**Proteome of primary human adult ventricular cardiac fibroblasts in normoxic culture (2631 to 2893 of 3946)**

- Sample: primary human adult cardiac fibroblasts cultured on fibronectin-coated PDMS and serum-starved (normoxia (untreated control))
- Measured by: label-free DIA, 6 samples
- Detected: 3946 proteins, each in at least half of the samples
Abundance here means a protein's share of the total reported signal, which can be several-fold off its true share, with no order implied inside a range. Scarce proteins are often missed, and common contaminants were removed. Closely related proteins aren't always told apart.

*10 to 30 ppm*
- ABCF2 (ATP-binding cassette sub-family F member 2)
- ACBD5 (Acyl-CoA-binding domain-containing protein 5)
- ACSF2 (Medium-chain acyl-CoA ligase ACSF2, mitochondrial)
- ADH7 (All-trans-retinol dehydrogenase [NAD(+)] ADH7)
- AGO2 (Protein argonaute-2)
- ALDH1A3 (Retinaldehyde dehydrogenase 3)
- ALG11 (GDP-Man:Man(3)GlcNAc(2)-PP-Dol alpha-1,2-mannosyltransferase)
- ANP32E (Acidic leucine-rich nuclear phosphoprotein 32 family member E)
- AP3M2 (AP-3 complex subunit mu-2)
- APIP (Methylthioribulose-1-phosphate dehydratase)
- ARFIP2 (Arfaptin-2)
- ARPIN (Arpin)
- ARPP19 (cAMP-regulated phosphoprotein 19)
- BAD (Bcl2-associated agonist of cell death)
- BCAP29 (B-cell receptor-associated protein 29)
- BCS1L (Mitochondrial chaperone BCS1)
- BICD2 (Protein bicaudal D homolog 2)
- BNIP2 (BCL2/adenovirus E1B 19 kDa protein-interacting protein 2)
- BRCC3 (Lys-63-specific deubiquitinase BRCC36)
- BRIX1 (Ribosome biogenesis protein BRX1 homolog)
- BTD (Biotinidase)
- C8orf82 (UPF0598 protein C8orf82)
- CARMIL1 (F-actin-uncapping protein LRRC16A)
- CBX1 (Chromobox protein homolog 1)
- CBX5 (Chromobox protein homolog 5)
- CCN1 (CCN family member 1)
- CCNYL1 (Cyclin-Y-like protein 1)
- CDC23 (Cell division cycle protein 23 homolog)
- CDK5 (Cyclin-dependent kinase 5)
- CELF2 (CUGBP Elav-like family member 2)
- CISD1 (CDGSH iron-sulfur domain-containing protein 1)
- COMMD3 (COMM domain-containing protein 3)
- CPD (Carboxypeptidase D)
- CRAT (Carnitine O-acetyltransferase)
- CRYZL1 (Quinone oxidoreductase-like protein 1)
- CTBP2 (C-terminal-binding protein 2)
- CTBS (Di-N-acetylchitobiase)
- CTH (Cystathionine gamma-lyase)
- CUL1 (Cullin-1)
- CUL4A (Cullin-4A)
- DAD1 (Dolichyl-diphosphooligosaccharide--protein glycosyltransferase subunit DAD1)
- DBI (Acyl-CoA-binding protein)
- DCTN6 (Dynactin subunit 6)
- DDX21 (Nucleolar RNA helicase 2)
- DFFA (DNA fragmentation factor subunit alpha)
- DNPH1 (5-hydroxymethyl-dUMP N-hydrolase)
- DOHH (Deoxyhypusine hydroxylase)
- DPCD (Protein DPCD)
- DYNLT3 (Dynein light chain Tctex-type 3)
- ECM1 (Extracellular matrix protein 1)
- EFL1 (Elongation factor-like GTPase 1)
- EIF2B5 (Translation initiation factor eIF2B subunit epsilon)
- EXOG (Nuclease EXOG, mitochondrial)
- EXOSC5 (Exosome complex component RRP46)
- FILIP1L (Filamin A-interacting protein 1-like)
- FIP1L1 (Pre-mRNA 3'-end-processing factor FIP1)
- FLAD1 (FAD synthase)
- FRMD6 (FERM domain-containing protein 6)
- GALM (Galactose mutarotase)
- GATD1 (Glutamine amidotransferase-like class 1 domain-containing protein 1)
- GBP2 (Guanylate-binding protein 2)
- GCDH (Glutaryl-CoA dehydrogenase, mitochondrial)
- GIGYF2 (GRB10-interacting GYF protein 2)
- GLA (Alpha-galactosidase A)
- GLIPR1 (Glioma pathogenesis-related protein 1)
- GLT8D1 (Glycosyltransferase 8 domain-containing protein 1)
- GM2A (Ganglioside GM2 activator)
- GMDS (GDP-mannose 4,6 dehydratase)
- GNL1 (Guanine nucleotide-binding protein-like 1)
- GOLGA2 (Golgin subfamily A member 2)
- GOLGA7 (Golgin subfamily A member 7)
- GRAMD2B (GRAM domain-containing protein 2B)
- GRSF1 (G-rich sequence factor 1)
- GSK3A (Glycogen synthase kinase-3 alpha)
- GSTM4 (Glutathione S-transferase Mu 4)
- GUSB (Beta-glucuronidase)
- HABP4 (Intracellular hyaluronan-binding protein 4)
- HACD2 (Very-long-chain (3R)-3-hydroxyacyl-CoA dehydratase 2)
- HCFC1 (Host cell factor 1)
- HDGFL2 (Hepatoma-derived growth factor-related protein 2)
- HDGFL3 (Hepatoma-derived growth factor-related protein 3)
- HIF1AN (Hypoxia-inducible factor 1-alpha inhibitor)
- IDH3G (Isocitrate dehydrogenase [NAD] subunit gamma, mitochondrial)
- IFIT5 (Interferon-induced protein with tetratricopeptide repeats 5)
- IFT27 (Intraflagellar transport protein 27 homolog)
- IK (Protein Red)
- IKBKG (NF-kappa-B essential modulator)
- IL6ST (Interleukin-6 receptor subunit beta)
- INPP5K (Inositol polyphosphate 5-phosphatase K)
- IRF3 (Interferon regulatory factor 3)
- ITGA4 (Integrin alpha-4)
- ITPA (Inosine triphosphate pyrophosphatase)
- JAG1 (Protein jagged-1)
- KDELR2 (ER lumen protein-retaining receptor 2)
- KIF2A (Kinesin-like protein KIF2A)
- KIRREL1 (Kin of IRRE-like protein 1)
- KPNA4 (Importin subunit alpha-3)
- LGALS8 (Galectin-8)
- LHPP (Phospholysine phosphohistidine inorganic pyrophosphate phosphatase)
- LIMD1 (LIM domain-containing protein 1)
- LOXL1 (Lysyl oxidase homolog 1)
- LPCAT1 (Lysophosphatidylcholine acyltransferase 1)
- LRRC57 (Leucine-rich repeat-containing protein 57)
- LSM12 (Protein LSM12)
- LYPLAL1 (Lysophospholipase-like protein 1)
- LZIC (Protein LZIC)
- MAGED1 (Melanoma-associated antigen D1)
- MAP2K4 (Dual specificity mitogen-activated protein kinase kinase 4)
- MARCHF5 (E3 ubiquitin-protein ligase MARCHF5)
- MARK2 (Serine/threonine-protein kinase MARK2)
- MCCC1 (Methylcrotonoyl-CoA carboxylase subunit alpha, mitochondrial)
- MECP2 (Methyl-CpG-binding protein 2)
- MED27 (Mediator of RNA polymerase II transcription subunit 27)
- MIA3 (Transport and Golgi organization protein 1 homolog)
- MICAL3 ([F-actin]-monooxygenase MICAL3)
- MMGT1 (ER membrane protein complex subunit 5)
- MMP1 (Interstitial collagenase)
- MRPL1 (Large ribosomal subunit protein uL1m)
- MRPL11 (Large ribosomal subunit protein uL11m)
- MRPL15 (Large ribosomal subunit protein uL15m)
- MRPL17 (Large ribosomal subunit protein bL17m)
- MRPL23 (Large ribosomal subunit protein uL23m)
- MRPL46 (Large ribosomal subunit protein mL46)
- MRPS16 (Small ribosomal subunit protein bS16m)
- MRPS22 (Small ribosomal subunit protein mS22)
- MTARC2 (Mitochondrial amidoxime reducing component 2)
- MTHFD1L (Monofunctional C1-tetrahydrofolate synthase, mitochondrial)
- MTMR2 (Phosphatidylinositol-3,5-bisphosphate 3-phosphatase MTMR2)
- MTMR6 (Phosphatidylinositol-3,5-bisphosphate 3-phosphatase MTMR6)
- MYD88 (Myeloid differentiation primary response protein MyD88)
- MYH14 (Myosin-14)
- NAXD (ATP-dependent (S)-NAD(P)H-hydrate dehydratase)
- NCBP1 (Nuclear cap-binding protein subunit 1)
- NDUFB5 (NADH dehydrogenase [ubiquinone] 1 beta subcomplex subunit 5, mitochondrial)
- NDUFC2 (NADH dehydrogenase [ubiquinone] 1 subunit C2)
- NF2 (Merlin)
- NFKB2 (Nuclear factor NF-kappa-B p100 subunit)
- NIFK (MKI67 FHA domain-interacting nucleolar phosphoprotein)
- NMNAT1 (Nicotinamide/nicotinic acid mononucleotide adenylyltransferase 1)
- NMT2 (Glycylpeptide N-tetradecanoyltransferase 2)
- NOC2L (Nucleolar complex protein 2 homolog)
- NOP2 (28S rRNA (cytosine(4447)-C(5))-methyltransferase)
- NOSIP (Nitric oxide synthase-interacting protein)
- NRBP2 (Nuclear receptor-binding protein 2)
- NT5DC1 (5'-nucleotidase domain-containing protein 1)
- NTN4 (Netrin-4)
- NUBP2 (Cytosolic Fe-S cluster assembly factor NUBP2)
- NUDCD2 (NudC domain-containing protein 2)
- NUDT16 (U8 snoRNA-decapping enzyme)
- NUDT9 (ADP-ribose pyrophosphatase, mitochondrial)
- NUP58 (Nucleoporin p58/p45)
- NXF1 (Nuclear RNA export factor 1)
- OSBPL11 (Oxysterol-binding protein-related protein 11)
- OTUD6B (Deubiquitinase OTUD6B)
- OTULIN (Ubiquitin thioesterase otulin)
- PBLD (Phenazine biosynthesis-like domain-containing protein)
- PDXDC1 (Pyridoxal-dependent decarboxylase domain-containing protein 1)
- PIP4K2C (Phosphatidylinositol 5-phosphate 4-kinase type-2 gamma)
- PIP4P1 (Type 1 phosphatidylinositol 4,5-bisphosphate 4-phosphatase)
- PIP5K1C (Phosphatidylinositol 4-phosphate 5-kinase type-1 gamma)
- PLEKHF2 (Pleckstrin homology domain-containing family F member 2)
- PMM1 (Phosphomannomutase 1)
- PNPLA6 (Patatin-like phospholipase domain-containing protein 6)
- POLR2E (DNA-directed RNA polymerases I, II, and III subunit RPABC1)
- POLR2H (DNA-directed RNA polymerases I, II, and III subunit RPABC3)
- PPP1R11 (E3 ubiquitin-protein ligase PPP1R11)
- PPP1R8 (Nuclear inhibitor of protein phosphatase 1)
- PPP1R9B (Neurabin-2)
- PRKAB2 (5'-AMP-activated protein kinase subunit beta-2)
- PRPF40A (Pre-mRNA-processing factor 40 homolog A)
- PRPF6 (Pre-mRNA-processing factor 6)
- PRRC2A (Protein PRRC2A)
- PRRC2C (Protein PRRC2C)
- PSMG2 (Proteasome assembly chaperone 2)
- PTBP3 (Polypyrimidine tract-binding protein 3)
- PTCD3 (Small ribosomal subunit protein mS39)
- PTGR2 (Prostaglandin reductase 2)
- PTPN9 (Tyrosine-protein phosphatase non-receptor type 9)
- PYCR2 (Pyrroline-5-carboxylate reductase 2)
- RAB31 (Ras-related protein Rab-31)
- RABEP2 (Rab GTPase-binding effector protein 2)
- RABEPK (Rab9 effector protein with kelch motifs)
- RAD50 (DNA repair protein RAD50)
- RASA1 (Ras GTPase-activating protein 1)
- RBM17 (Splicing factor 45)
- REEP4 (Receptor expression-enhancing protein 4)
- RILPL1 (RILP-like protein 1)
- RNF126 (E3 ubiquitin-protein ligase RNF126)
- RNF7 (RING-box protein 2)
- RNMT (mRNA cap guanine-N(7) methyltransferase)
- RPP30 (Ribonuclease P protein subunit p30)
- RRAD (GTP-binding protein RAD)
- RRP9 (U3 small nucleolar RNA-interacting protein 2)
- RRS1 (Ribosome biogenesis regulatory protein homolog)
- RWDD1 (RWD domain-containing protein 1)
- SAMHD1 (Deoxynucleoside triphosphate triphosphohydrolase SAMHD1)
- SAR1B (Small COPII coat GTPase SAR1B)
- SART1 (U4/U6.U5 tri-snRNP-associated protein 1)
- SCFD2 (Sec1 family domain-containing protein 2)
- SECTM1 (Secreted and transmembrane protein 1)
- SELENOT (Thioredoxin reductase-like selenoprotein T)
- SERINC1 (Serine incorporator 1)
- SH3PXD2B (SH3 and PX domain-containing protein 2B)
- SIAE (Sialate O-acetylesterase)
- SLAIN2 (SLAIN motif-containing protein 2)
- SLC25A22 (Mitochondrial glutamate carrier 1)
- SLC30A7 (Zinc transporter 7)
- SLC37A3 (Sugar phosphate exchanger 3)
- SLC44A1 (Choline transporter-like protein 1)
- SMAP (Small acidic protein)
- SMAP1 (Stromal membrane-associated protein 1)
- SMAP2 (Stromal membrane-associated protein 2)
- SMARCA5 (SWI/SNF-related matrix-associated actin-dependent regulator of chromatin subfamily A member 5)
- SMARCC2 (SWI/SNF complex subunit SMARCC2)
- SMC3 (Structural maintenance of chromosomes protein 3)
- SNCG (Gamma-synuclein)
- SPART (Spartin)
- SPATS2L (SPATS2-like protein)
- STAM2 (Signal transducing adapter molecule 2)
- STBD1 (Starch-binding domain-containing protein 1)
- STK38L (Serine/threonine-protein kinase 38-like)
- SULT1A1 (Sulfotransferase 1A1)
- SYAP1 (Synapse-associated protein 1)
- SYNGR2 (Synaptogyrin-2)
- TAP1 (Antigen peptide transporter 1)
- TAX1BP3 (Tax1-binding protein 3)
- TBCE (Tubulin-specific chaperone E)
- TCP11L1 (T-complex protein 11-like protein 1)
- TFAM (Transcription factor A, mitochondrial)
- THOC3 (THO complex subunit 3)
- THOP1 (Thimet oligopeptidase)
- TMEM205 (Transmembrane protein 205)
- TNFRSF10B (Tumor necrosis factor receptor superfamily member 10B)
- TNFRSF11B (Tumor necrosis factor receptor superfamily member 11B)
- TOMM34 (Mitochondrial import receptor subunit TOM34)
- TOP1 (DNA topoisomerase 1)
- TOP2B (DNA topoisomerase 2-beta)
- TPMT (Thiopurine S-methyltransferase)
- TRAPPC1 (Trafficking protein particle complex subunit 1)
- TRIM26 (Tripartite motif-containing protein 26)
- TRIM3 (Tripartite motif-containing protein 3)
- TTYH3 (Protein tweety homolog 3)
- UBE2E1 (Ubiquitin-conjugating enzyme E2 E1)
- UBE2L6 (Ubiquitin/ISG15-conjugating enzyme E2 L6)
- UBE3C (Ubiquitin-protein ligase E3C)
- UBP1 (Upstream-binding protein 1)
- UCHL5 (Ubiquitin carboxyl-terminal hydrolase isozyme L5)
- UFSP2 (Ufm1-specific protease 2)
- UNC45A (Protein unc-45 homolog A)
- UTRN (Utrophin)
- VPS16 (Vacuolar protein sorting-associated protein 16 homolog)
- VPS45 (Vacuolar protein sorting-associated protein 45)
- WASHC2A/WASHC2C (WASH complex subunit 2A)
- WASHC3 (WASH complex subunit 3)
- WASHC4 (WASH complex subunit 4)
- WASL (Actin nucleation-promoting factor WASL)
- WBP11 (WW domain-binding protein 11)
- WDR13 (WD repeat-containing protein 13)
- WDR26 (WD repeat-containing protein 26)
- WLS (Protein wntless homolog)
- WNK1 (Serine/threonine-protein kinase WNK1)
- ZFP36L1 (mRNA decay activator protein ZFP36L1)
- ZFR (Zinc finger RNA-binding protein)